Tigger transposable element-derived protein 2 (Tigd2) in Mus musculus [Q0VBL1]

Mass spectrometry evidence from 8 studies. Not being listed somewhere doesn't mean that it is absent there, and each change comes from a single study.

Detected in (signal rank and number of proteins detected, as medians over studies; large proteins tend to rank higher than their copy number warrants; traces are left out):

IMG microglial cells	#820 of 8100 (1 study)
Th17 cells	#3400 of 6000 (1 study)
microglia	#4200 of 7400 (1 study)
spinal cord macrophages	#4900 of 8400 (1 study)
CD4+ T cells	#4800 of 7100 (1 study)

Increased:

Usp30 knockout vs wild type, IL-2 maintained — in vitro activated cytotoxic T lymphocytes from mouse, maintained in IL-2 — 1.7× (n=4)
Usp30 knockout vs wild type, both restimulated with anti-CD3 for 4.5 h — in vitro activated cytotoxic T lymphocytes from mouse, maintained in IL-2 — 1.6× (n=4)

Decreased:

LPS + IL-4 stimulation vs naive — primary B cells from mouse lymph nodes, activated in culture — quantified only in naive (n=3)
LPS and IL-4 (24 h) vs naive — CD19+ B cells sorted from lymph nodes of adult C57BL/6 mice — 8.1× (n=3)
anti-CD40 (40 h) vs naive — B cells purified from lymph nodes of adult C57BL/6 mice — 2.2× (n=3)
anti-CD40 + IL-4 (40 h) vs naive — B cells purified from lymph nodes of adult C57BL/6 mice — 3.6× (n=3)
anti-IgM + anti-CD40 + IL-4 (40 h) vs naive — B cells purified from lymph nodes of adult C57BL/6 mice — 3.5× (n=3)
anti-IgM + IL-4 (40 h) vs naive — B cells purified from lymph nodes of adult C57BL/6 mice — 2.9× (n=3)
IgE and IL-33 vs untreated — cultured primary mouse mast cells — 1.5× (n=4)

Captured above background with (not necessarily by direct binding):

HA-IKZF1 wild-type pull-down vs control cells pull-down — anti-HA pull-downs from mouse B3 pre-B cells — quantified only in IKZF1 wild type (n=3)